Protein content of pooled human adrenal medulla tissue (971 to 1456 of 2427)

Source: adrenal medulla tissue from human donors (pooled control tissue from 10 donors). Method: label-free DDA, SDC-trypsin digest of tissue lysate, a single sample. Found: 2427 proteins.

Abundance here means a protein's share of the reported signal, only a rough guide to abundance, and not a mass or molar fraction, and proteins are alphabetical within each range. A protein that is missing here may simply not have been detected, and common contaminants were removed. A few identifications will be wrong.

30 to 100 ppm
ABC-type organic anion transporter ABCA8 (ABCA8)
ATP-dependent translocase ABCB1 (ABCB1)
Short/branched chain specific acyl-CoA dehydrogenase, mitochondrial (ACADSB)
Acyl-coenzyme A thioesterase 9, mitochondrial (ACOT9)
Low molecular weight phosphotyrosine protein phosphatase (ACP1)
Fatty acid CoA ligase Acsl3 (ACSL3)
Actin-related protein 2 (ACTR2)
Gamma-adducin (ADD3)
Aminoacyl tRNA synthase complex-interacting multifunctional protein 2 (AIMP2)
Aldo-keto reductase family 1 member C3 (AKR1C3)
Delta-1-pyrroline-5-carboxylate dehydrogenase, mitochondrial (ALDH4A1)
Annexin A3 (ANXA3)
Amine oxidase [copper-containing] 3 (AOC3)
AP-2 complex subunit mu (AP2M1)
Rho GTPase-activating protein 36 (ARHGAP36)
Actin-related protein 2/3 complex subunit 5-like protein (ARPC5L)
Arsenite methyltransferase (AS3MT)
Copper transport protein ATOX1 (ATOX1)
Endoplasmic reticulum transmembrane helix translocase (ATP13A1)
ATP synthase peripheral stalk subunit b, mitochondrial (ATP5PB)
ATP synthase peripheral stalk subunit F6, mitochondrial (ATP5PF)
Basal cell adhesion molecule (BCAM)
Dehydrogenase/reductase SDR family member 6 (BDH2)
BLOC-1-related complex subunit 7 (BORCS7)
Complement C4-B (C4B)
C4b-binding protein alpha chain (C4BPA)
Complement component C7 (C7)
Voltage-dependent calcium channel subunit alpha-2/delta-1 (CACNA2D1)
Calcium-dependent secretion activator 1 (CADPS)
Calcium/calmodulin-dependent protein kinase type II subunit gamma (CAMK2G)
Macrophage-capping protein (CAPG)
Hsp90 co-chaperone Cdc37 (CDC37)
Liver carboxylesterase 1 (CES1)
Cofilin-2 (CFL2)
CDGSH iron-sulfur domain-containing protein 2 (CISD2)
UMP-CMP kinase (CMPK1)
Cordon-bleu protein-like 1 (COBLL1)
Collagen alpha-1(XXVIII) chain (COL28A1)
COMM domain-containing protein 1 (COMMD1)
Coronin-1C (CORO1C)
Cytochrome c oxidase assembly protein COX20, mitochondrial (COX20)
Copine-1 (CPNE1)
Copine-3 (CPNE3)
Carnitine O-acetyltransferase (CRAT)
Protein CREG1 (CREG1)
Adapter molecule crk (CRK)
Dihydropyrimidinase-related protein 1 (CRMP1)
Cathepsin G (CTSG)
Cullin-3 (CUL3)
Probable ATP-dependent RNA helicase DDX5 (DDX5)
Diacylglycerol O-acyltransferase 1 (DGAT1)
7-dehydrocholesterol reductase (DHCR7)
ATP-dependent RNA helicase DHX15 (DHX15)
H/ACA ribonucleoprotein complex subunit DKC1 (DKC1)
DnaJ homolog subfamily A member 3, mitochondrial (DNAJA3)
DnaJ homolog subfamily C member 11 (DNAJC11)
Dynamin-1-like protein (DNM1L)
5-hydroxymethyl-dUMP N-hydrolase (DNPH1)
Dynein light chain Tctex-type 3 (DYNLT3)
Enoyl-CoA hydratase domain-containing protein 2, mitochondrial (ECHDC2)
Eukaryotic translation elongation factor 1 epsilon-1 (EEF1E1)
116 kDa U5 small nuclear ribonucleoprotein component (EFTUD2)
EH domain-containing protein 3 (EHD3)
Eukaryotic translation initiation factor 3 subunit B (EIF3B)
Eukaryotic initiation factor 4A-II (EIF4A2)
Eukaryotic translation initiation factor 4H (EIF4H)
Endonuclease domain-containing 1 protein (ENDOD1)
Ectonucleotide pyrophosphatase/phosphodiesterase family member 1 (ENPP1)
Band 4.1-like protein 1 (EPB41L1)
Endoplasmic reticulum resident protein 29 (ERP29)
Exocyst complex component 1 (EXOC1)
Exocyst complex component 4 (EXOC4)
Constitutive coactivator of PPAR-gamma-like protein 1 (FAM120A)
Protein FAM162A (FAM162A)
Phenylalanine--tRNA ligase beta subunit (FARSB)
rRNA 2'-O-methyltransferase fibrillarin (FBL)
Fibulin-1 (FBLN1)
Squalene synthase (FDFT1)
Ferrochelatase, mitochondrial (FECH)
Fermitin family homolog 3 (FERMT3)
Peptidyl-prolyl cis-trans isomerase FKBP1A (FKBP1A)
Peptidyl-prolyl cis-trans isomerase FKBP4 (FKBP4)
Filamin-C (FLNC)
Ganglioside-induced differentiation-associated protein 1 (GDAP1)
Golgi-associated plant pathogenesis-related protein 1 (GLIPR2)
Glutaminase kidney isoform, mitochondrial (GLS)
Guanine nucleotide-binding protein subunit alpha-14 (GNA14/GNA11)
Guanine nucleotide-binding protein G(q) subunit alpha (GNAQ)
Guanine nucleotide-binding protein G(I)/G(S)/G(O) subunit gamma-4 (GNG4)
Glucosamine-6-phosphate deaminase 1 (GNPDA1/GNPDA2)
Golgi reassembly-stacking protein 2 (GORASP2)
Glutathione S-transferase Mu 1 (GSTM1/GSTM5)
Glutathione S-transferase theta-2B (GSTT2B/GSTT2)
Hemoglobin subunit theta-1 (HBQ1)
HLA class I histocompatibility antigen, C alpha chain (HLA-C)
Signal peptide peptidase (HM13)
Heterogeneous nuclear ribonucleoprotein D0 (HNRNPD)
Heterogeneous nuclear ribonucleoprotein H2 (HNRNPH2)
Heterogeneous nuclear ribonucleoprotein H3 (HNRNPH3)
Histidine-rich glycoprotein (HRG)
E3 ubiquitin-protein ligase HUWE1 (HUWE1)
Gamma-interferon-inducible protein 16 (IFI16)
Importin-7 (IPO7)
Ras GTPase-activating-like protein IQGAP2 (IQGAP2)
Importin subunit alpha-3 (KPNA4)
Keratin, type II cytoskeletal 8 (KRT8)
Ragulator complex protein LAMTOR5 (LAMTOR5)
LanC-like protein 2 (LANCL2)
Galectin-3-binding protein (LGALS3BP)
LIM and senescent cell antigen-like-containing domain protein 1 (LIMS1)
Protein ERGIC-53 (LMAN1)
Prolow-density lipoprotein receptor-related protein 1 (LRP1)
Lactotransferrin (LTF)
Lysozyme C (LYZ)
Amine oxidase [flavin-containing] A (MAOA)
Microtubule-associated protein RP/EB family member 1 (MAPRE1)
Cell surface glycoprotein MUC18 (MCAM)
Methyl-CpG-binding protein 2 (MECP2)
Mitochondrial fission factor (MFF)
MICOS complex subunit MIC13 (MICOS13)
Corrinoid adenosyltransferase MMAB (MMAB)
Matrix metalloproteinase-9 (MMP9)
Methylmalonyl-CoA mutase, mitochondrial (MMUT)
Mannose-P-dolichol utilization defect 1 protein (MPDU1)
55 kDa erythrocyte membrane protein (MPP1)
3-mercaptopyruvate sulfurtransferase (MPST)
NADH-ubiquinone oxidoreductase chain 1 (MT-ND1)
Mitochondrial amidoxime reducing component 2 (MTARC2)
Mitochondrial carrier homolog 1 (MTCH1)
Mitochondrial carrier homolog 2 (MTCH2)
Metaxin-2 (MTX2)
Myosin-14 (MYH14)
Putative nascent polypeptide-associated complex subunit alpha-like protein (NACA4P/NACA)
N-acetyl-D-glucosamine kinase (NAGK)
Nucleosome assembly protein 1-like 4 (NAP1L4)
Nicotinate phosphoribosyltransferase (NAPRT)
Neural cell adhesion molecule 1 (NCAM1)
NADH dehydrogenase [ubiquinone] 1 beta subcomplex subunit 10 (NDUFB10)
Neurofilament medium polypeptide (NEFM)
Tumor necrosis factor receptor superfamily member 16 (NGFR)
Non-homologous end-joining factor 1 (NHEJ1)
NIF3-like protein 1 (NIF3L1)
Glycylpeptide N-tetradecanoyltransferase 1 (NMT1)
Nucleolar protein 56 (NOP56)
NPC intracellular cholesterol transporter 1 (NPC1)
Alpha-1-acid glycoprotein 2 (ORM2)
Osteoclast-stimulating factor 1 (OSTF1)
Ubiquitin thioesterase OTUB1 (OTUB1)
Platelet-activating factor acetylhydrolase IB subunit beta (PAFAH1B1)
Platelet-activating factor acetylhydrolase IB subunit alpha1 (PAFAH1B3)
Palladin (PALLD)
Poly [ADP-ribose] polymerase 1 (PARP1)
Protein-L-isoaspartate(D-aspartate) O-methyltransferase (PCMT1)
Prenylcysteine oxidase 1 (PCYOX1)
Prenylcysteine oxidase 1-like (PCYOX1L)
Programmed cell death protein 6 (PDCD6)
PDZ and LIM domain protein 4 (PDLIM4)
Prefoldin subunit 4 (PFDN4)
N-acetylmuramoyl-L-alanine amidase (PGLYRP2)
Peptidyl-prolyl cis-trans isomerase NIMA-interacting 1 (PIN1)
Pleckstrin (PLEK)
Phosphomevalonate kinase (PMVK)
Pyridoxine-5'-phosphate oxidase (PNPO)
Polyribonucleotide nucleotidyltransferase 1, mitochondrial (PNPT1)
Peptidyl-prolyl cis-trans isomerase-like 3 (PPIL3)
Protein phosphatase methylesterase 1 (PPME1)
Protein phosphatase 1 regulatory subunit 14A (PPP1R14A)
Protein phosphatase 1 regulatory subunit 7 (PPP1R7)
Palmitoyl-protein thioesterase 1 (PPT1)
cAMP-dependent protein kinase type II-beta regulatory subunit (PRKAR2B)
Interferon-inducible double-stranded RNA-dependent protein kinase activator A (PRKRA)
Vitamin K-dependent protein S (PROS1)
Peripherin (PRPH)
Myeloblastin (PRTN3)
Prostamide/prostaglandin F synthase (PRXL2B)
Phosphoserine aminotransferase (PSAT1)
Proteasome subunit alpha type-6 (PSMA6)
Proteasome subunit alpha type-7 (PSMA7/PSMA8)
26S proteasome regulatory subunit 7 (PSMC2)
26S proteasome regulatory subunit 6A (PSMC3)
26S proteasome regulatory subunit 8 (PSMC5)
26S proteasome non-ATPase regulatory subunit 1 (PSMD1)
26S proteasome non-ATPase regulatory subunit 12 (PSMD12)
Proteasome inhibitor PI31 subunit (PSMF1)
Receptor-type tyrosine-protein phosphatase-like N (PTPRN)
Putative peptidyl-tRNA hydrolase PTRHD1 (PTRHD1)
Transcriptional activator protein Pur-alpha (PURA)
Apoptosis-associated speck-like protein containing a CARD (PYCARD)
Ras-related protein Rab-10 (RAB10)
Ras-related protein Rab-3D (RAB3D)
All-trans-retinol 13,14-reductase (RETSAT)
2-iminobutanoate/2-iminopropanoate deaminase (RIDA)
Large ribosomal subunit protein eL18 (RPL18)
Large ribosomal subunit protein eL27 (RPL27)
Small ribosomal subunit protein eS19 (RPS19)
Small ribosomal subunit protein eS21 (RPS21)
Small ribosomal subunit protein eS26 (RPS26)
Small ribosomal subunit protein uS3 (RPS3)
Small ribosomal subunit protein eS1 (RPS3A)
Small ribosomal subunit protein uS4 (RPS9)
Protein S100-A6 (S100A6)
Secernin-1 (SCRN1)
Serine dehydratase-like (SDSL)
Septin-10 (SEPTIN10)
Leukocyte elastase inhibitor (SERPINB1)
Pigment epithelium-derived factor (SERPINF1)
Sideroflexin-3 (SFXN3)
Chromaffin granule amine transporter (SLC18A1)
Neutral amino acid transporter A (SLC1A4)
Mitochondrial 2-oxoglutarate/malate carrier protein (SLC25A11)
Alpha-synuclein (SNCA)
Sorting nexin-5 (SNX5)
Sorting nexin-6 (SNX6)
Sterol O-acyltransferase 1 (SOAT1)
Sorbitol dehydrogenase (SORD)
Spermidine synthase (SRM)
Signal recognition particle receptor subunit alpha (SRPRA)
Serine/arginine-rich splicing factor 7 (SRSF7/SRSF3)
Signal transducer and activator of transcription 1-alpha/beta (STAT1)
Signal transducer and activator of transcription 3 (STAT3)
Signal transducer and activator of transcription 5B (STAT5B)
Syntaxin-binding protein 1 (STXBP1)
Succinate--CoA ligase [ADP/GDP-forming] subunit alpha, mitochondrial (SUCLG1)
Sulfite oxidase, mitochondrial (SUOX)
Synapsin-2 (SYN2)
TBC1 domain family member 9B (TBC1D9B)
V-type proton ATPase 116 kDa subunit a 3 (TCIRG1)
Triokinase/FMN cyclase (TKFC)
Transmembrane emp24 domain-containing protein 2 (TMED2)
Lamina-associated polypeptide 2, isoforms beta/gamma (TMPO)
Thymosin beta-4 (TMSB4X)
Tenascin (TNC)
Torsin-1A-interacting protein 1 (TOR1AIP1)
Tropomyosin beta chain (TPM2)
Tropomyosin alpha-3 chain (TPM3)
Nucleoprotein TPR (TPR)
Heat shock protein 75 kDa, mitochondrial (TRAP1)
E3 ubiquitin/ISG15 ligase TRIM25 (TRIM25)
Elongation factor Ts, mitochondrial (TSFM)
Thioredoxin-like protein 1 (TXNL1)
Ubiquitin-conjugating enzyme E2 D2 (UBE2D2/UBE2D3)
UDP-glucose 6-dehydrogenase (UGDH)
Cytochrome b-c1 complex subunit 7 (UQCRB)
Ubiquitin carboxyl-terminal hydrolase 7 (USP7)
Protein VAC14 homolog (VAC14)
Vesicle-associated membrane protein 3 (VAMP3)
Prefoldin subunit 3 (VBP1)
VPS35 endosomal protein-sorting factor-like (VPS35L)
von Willebrand factor A domain-containing protein 1 (VWA1)

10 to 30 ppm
Alpha-aminoadipic semialdehyde synthase, mitochondrial (AASS)
sn-1-specific diacylglycerol lipase ABHD11 (ABHD11)
Actin-binding LIM protein 1 (ABLIM1)
Complex I assembly factor ACAD9, mitochondrial (ACAD9)
Actin-related protein 10 (ACTR10)
Beta-centractin (ACTR1B)
ADP-ribosylhydrolase ARH3 (ADPRS)
Glycogen debranching enzyme (AGL)
Agrin (AGRN)
Aldehyde dehydrogenase X, mitochondrial (ALDH1B1)
Cytosolic 10-formyltetrahydrofolate dehydrogenase (ALDH1L1)
Acidic leucine-rich nuclear phosphoprotein 32 family member E (ANP32E)
Annexin A11 (ANXA11)
Annexin A7 (ANXA7)
AP-1 complex subunit beta-1 (AP1B1)
AP-1 complex subunit mu-1 (AP1M1)
Apolipoprotein D (APOD)
MICOS complex subunit MIC27 (APOOL)
DCC-interacting protein 13-alpha (APPL1)
ADP-ribosylation factor 4 (ARF4)
ADP-ribosylation factor 5 (ARF5)
ADP-ribosylation factor 6 (ARF6)
ADP-ribosylation factor-like protein 1 (ARL1)
Armadillo repeat-containing protein 1 (ARMC1)
Armadillo repeat-containing protein 10 (ARMC10)
Ubiquitin-like-conjugating enzyme ATG3 (ATG3)
Ubiquitin-like modifier-activating enzyme ATG7 (ATG7)
Sarcoplasmic/endoplasmic reticulum calcium ATPase 3 (ATP2A3)
Plasma membrane calcium-transporting ATPase 4 (ATP2B4)
V-type proton ATPase subunit F (ATP6V1F)
V-type proton ATPase subunit H (ATP6V1H)
Phospholipid-transporting ATPase IA (ATP8A1)
2-oxoisovalerate dehydrogenase subunit beta, mitochondrial (BCKDHB)
Bactericidal permeability-increasing protein (BPI)
Transcription factor BTF3 homolog 4 (BTF3L4)
Butyrophilin subfamily 3 member A3 (BTN3A3)
Complement C1r subcomponent (C1R)
Complement component C6 (C6)
Calcium/calmodulin-dependent protein kinase type II subunit delta (CAMK2D)
Caveolae-associated protein 2 (CAVIN2)
Cell division cycle and apoptosis regulator protein 1 (CCAR1)
PAT complex subunit CCDC47 (CCDC47)
CD44 antigen (CD44)
Serine/threonine-protein kinase MRCK beta (CDC42BPB)
CDP-diacylglycerol--inositol 3-phosphatidyltransferase (CDIPT)
CDK5 regulatory subunit-associated protein 3 (CDK5RAP3)
Creatine kinase U-type, mitochondrial (CKMT1A)
Tetranectin (CLEC3B)
N-acylneuraminate cytidylyltransferase (CMAS)
Coatomer subunit epsilon (COPE)
Coatomer subunit gamma-2 (COPG2)
COP9 signalosome complex subunit 4 (COPS4)
Coatomer subunit zeta-1 (COPZ1)
Cytochrome c oxidase subunit 4 isoform 1, mitochondrial (COX4I1)
Carnitine O-palmitoyltransferase 1, liver isoform (CPT1A)
Crk-like protein (CRKL)
Protein CutA (CUTA)
Cytoplasmic FMR1-interacting protein 1 (CYFIP1)
Cytochrome P450 20A1 (CYP20A1)
CXXC motif containing zinc binding protein (CZIB)
DAZ-associated protein 1 (DAZAP1)
Dynactin subunit 6 (DCTN6)
DnaJ homolog subfamily A member 1 (DNAJA1)
DnaJ homolog subfamily C member 13 (DNAJC13)
DnaJ homolog subfamily C member 8 (DNAJC8)
Cytoplasmic dynein 1 intermediate chain 2 (DYNC1I2)
Dynein light chain 1, cytoplasmic (DYNLL1)
Dynein light chain roadblock-type 1 (DYNLRB1/DYNLRB2)
Proteasome adapter and scaffold protein ECM29 (ECPAS)
Interferon-induced, double-stranded RNA-activated protein kinase (EIF2AK2)
Eukaryotic translation initiation factor 2 subunit 1 (EIF2S1)
Eukaryotic translation initiation factor 2 subunit 3B (EIF2S3B/EIF2S3)
Eukaryotic translation initiation factor 3 subunit D (EIF3D)
Eukaryotic translation initiation factor 3 subunit E (EIF3E)
Eukaryotic initiation factor 4A-III (EIF4A3)
Eukaryotic translation initiation factor 4 gamma 1 (EIF4G1)
ELAV-like protein 1 (ELAVL1)
Elongin-C (ELOC)
ER membrane protein complex subunit 1 (EMC1)
Protein enabled homolog (ENAH)
ERO1-like protein alpha (ERO1A)
Extended synaptotagmin-2 (ESYT2)
Eukaryotic peptide chain release factor subunit 1 (ETF1)
Coagulation factor IX (F9)
Fibulin-5 (FBLN5)
Fructose-1,6-bisphosphatase 1 (FBP1)
F-box only protein 2 (FBXO2)
Fructosamine-3-kinase (FN3K)
Protein farnesyltransferase/geranylgeranyltransferase type-1 subunit alpha (FNTA)
Alpha-ketoglutarate-dependent dioxygenase FTO (FTO)
Far upstream element-binding protein 1 (FUBP1)
Cyclin-G-associated kinase (GAK)
N-acetylgalactosamine-6-sulfatase (GALNS)
Glycine--tRNA ligase (GARS1)
Trifunctional purine biosynthetic protein adenosine-3 (GART)
Glycine amidinotransferase, mitochondrial (GATM)
Glutamate--cysteine ligase catalytic subunit (GCLC)
GDP-L-fucose synthase (GFUS)
Ganglioside GM2 activator (GM2A)
Guanine nucleotide-binding protein subunit alpha-13 (GNA13)
Guanine nucleotide-binding protein G(o) subunit alpha (GNAO1)
Guanine nucleotide-binding protein subunit beta-4 (GNB4)
Guanine nucleotide-binding protein G(I)/G(S)/G(O) subunit gamma-12 (GNG12)
Glycerol-3-phosphate dehydrogenase 1-like protein (GPD1L)
COP9 signalosome complex subunit 1 (GPS1)
General transcription factor II-I (GTF2I)
Histone H1.3 (H1-3/H1-4/H1-6/…)
Hepatoma-derived growth factor (HDGF)
Hepatocyte growth factor-regulated tyrosine kinase substrate (HGS)
Heterogeneous nuclear ribonucleoprotein D-like (HNRNPDL)
Heat shock 70 kDa protein 12B (HSPA12B)
Heat shock protein 105 kDa (HSPH1)
Immunoglobulin kappa variable 3-20 (IGKV3-20/IGKV3D-20)
Inositol monophosphatase 1 (IMPA1)
Integrin alpha-1 (ITGA1)
Integrin alpha-IIb (ITGA2B)
BTB/POZ domain-containing protein KCTD12 (KCTD12)
Ragulator complex protein LAMTOR2 (LAMTOR2)
La-related protein 1 (LARP1)
Leucine--tRNA ligase, cytoplasmic (LARS1)
Neutrophil gelatinase-associated lipocalin (LCN2)
Lysosomal acid lipase/cholesteryl ester hydrolase (LIPA)
Vesicular integral-membrane protein VIP36 (LMAN2)
Latexin (LXN)
Acyl-protein thioesterase 1 (LYPLA1)
Mitogen-activated protein kinase 14 (MAPK14)
Microtubule-associated protein RP/EB family member 2 (MAPRE2)
Microtubule-associated protein RP/EB family member 3 (MAPRE3)
Enoyl-[acyl-carrier-protein] reductase, mitochondrial (MECR)
Homeobox protein Meis1 (MEIS1/MEIS2)
LRP chaperone MESD (MESD)
MAGUK p55 subfamily member 2 (MPP2)
Small ribosomal subunit protein mS22 (MRPS22)
NAD kinase 2, mitochondrial (NADK2)
Beta-soluble NSF attachment protein (NAPB)
Neutral cholesterol ester hydrolase 1 (NCEH1)
Nck-associated protein 1 (NCKAP1)
Protein NDRG3 (NDRG3)
NADH dehydrogenase [ubiquinone] 1 alpha subcomplex subunit 11 (NDUFA11)
NADH dehydrogenase [ubiquinone] 1 beta subcomplex subunit 1 (NDUFB1)
Cysteine desulfurase (NFS1)
5'-nucleotidase domain-containing protein 2 (NT5DC2)
Optineurin (OPTN)
Polyadenylate-binding protein 4 (PABPC4)
Protein kinase C and casein kinase substrate in neurons protein 2 (PACSIN2)
Serine/threonine-protein kinase PAK 2 (PAK2)
Neuroendocrine convertase 1 (PCSK1)
PDZ and LIM domain protein 3 (PDLIM3)
PDZ and LIM domain protein 7 (PDLIM7)
Pyruvate dehydrogenase phosphatase regulatory subunit, mitochondrial (PDPR)
Phospholipase A-2-activating protein (PLAA)
PI-PLC X domain-containing protein 3 (PLCXD3)
Pyridoxal phosphate homeostasis protein (PLPBP)
Mitochondrial-processing peptidase subunit alpha (PMPCA)
Serum paraoxonase/arylesterase 1 (PON1)
Serine/threonine-protein phosphatase 2A catalytic subunit alpha isoform (PPP2CA/PPP4C/PPP2CB)
Guanine nucleotide-exchange factor SEC12 (PREB)
5'-AMP-activated protein kinase catalytic subunit alpha-1 (PRKAA1)
Pre-mRNA-processing-splicing factor 8 (PRPF8)
26S proteasome regulatory subunit 4 (PSMC1)
26S proteasome non-ATPase regulatory subunit 14 (PSMD14)
26S proteasome non-ATPase regulatory subunit 4 (PSMD4)
26S proteasome non-ATPase regulatory subunit 9 (PSMD9)
Paraspeckle component 1 (PSPC1)
Poly(U)-binding-splicing factor PUF60 (PUF60)
Glycogen phosphorylase, liver form (PYGL)
Ras-related protein Rab-11B (RAB11B/RAB11A)
Ras-related protein Rab-18 (RAB18)
Ras-related protein Rab-1A (RAB1A)
Ras-related protein Rab-21 (RAB21)
Ras-related protein Rab-27B (RAB27B)
Ras-related protein Rab-5B (RAB5B)
UV excision repair protein RAD23 homolog B (RAD23B)
RNA-binding protein 39 (RBM39)
Reticulocalbin-1 (RCN1)
Reticulocalbin-2 (RCN2)
Rho-related GTP-binding protein RhoG (RHOG)
Regulator of microtubule dynamics protein 1 (RMDN1)
Replication protein A 14 kDa subunit (RPA3)
Small ribosomal subunit protein eS10 (RPS10/RPS10P5)
Small ribosomal subunit protein uS5 (RPS2)
Small ribosomal subunit protein uS12 (RPS23)
Reticulon-3 (RTN3)
Phosphatidylinositol-3-phosphatase SAC1 (SACM1L)
Secretory carrier-associated membrane protein 3 (SCAMP3)
45 kDa calcium-binding protein (SDF4)
Signal peptidase complex catalytic subunit SEC11A (SEC11A)
Protein SEC13 homolog (SEC13)
Protein transport protein Sec24C (SEC24C)
Protein transport protein Sec31A (SEC31A)
Septin-6 (SEPTIN6)
Serpin B9 (SERPINB9)
Plasma protease C1 inhibitor (SERPING1)
Splicing factor 1 (SF1)
Splicing factor 3A subunit 3 (SF3A3)
Splicing factor 3B subunit 3 (SF3B3)
S-phase kinase-associated protein 1 (SKP1)
Electrogenic aspartate/glutamate antiporter SLC25A12, mitochondrial (SLC25A12)
Equilibrative nucleoside transporter 1 (SLC29A1)
Zinc transporter SLC39A7 (SLC39A7)
Amino acid transporter heavy chain SLC3A2 (SLC3A2)
Structural maintenance of chromosomes protein 3 (SMC3)
Spermine synthase (SMS)
Synaptosomal-associated protein 25 (SNAP25)
Small nuclear ribonucleoprotein Sm D2 (SNRPD2)
Small nuclear ribonucleoprotein Sm D3 (SNRPD3)
Signal recognition particle subunit SRP72 (SRP72)
Serine/arginine-rich splicing factor 1 (SRSF1)
Stathmin (STMN1)
ATP-dependent RNA helicase SUPV3L1, mitochondrial (SUPV3L1)
TATA-binding protein-associated factor 2N (TAF15)
Threonine--tRNA ligase 1, cytoplasmic (TARS1)
FAST kinase domain-containing protein 4 (TBRG4)
Very-long-chain enoyl-CoA reductase (TECR)
Tubulointerstitial nephritis antigen-like (TINAGL1)
Delta(14)-sterol reductase TM7SF2 (TM7SF2)
Transmembrane 9 superfamily member 2 (TM9SF2)
Transmembrane protein 256 (TMEM256)
Thioredoxin-related transmembrane protein 1 (TMX1)
Transportin-3 (TNPO3)
Mitochondrial import receptor subunit TOM22 homolog (TOMM22)
Translationally-controlled tumor protein (TPT1)
Transcription intermediary factor 1-beta (TRIM28)
tRNA methyltransferase 10 homolog C (TRMT10C)
Translin-associated protein X (TSNAX)
Thioredoxin domain-containing protein 17 (TXNDC17)
Ubiquitin-like modifier-activating enzyme 6 (UBA6)
Ufm1-specific protease 2 (UFSP2)
Regulator of nonsense transcripts 1 (UPF1)
Cytochrome b-c1 complex subunit 9 (UQCR10)
Ubiquitin carboxyl-terminal hydrolase 10 (USP10)
Ubiquitin carboxyl-terminal hydrolase 9X (USP9X/USP9Y)
Guanine nucleotide exchange factor VAV2 (VAV2)
Vacuole membrane protein 1 (VMP1)
von Willebrand factor (VWF)
Exportin-7 (XPO7)
Centromere/kinetochore protein zw10 homolog (ZW10)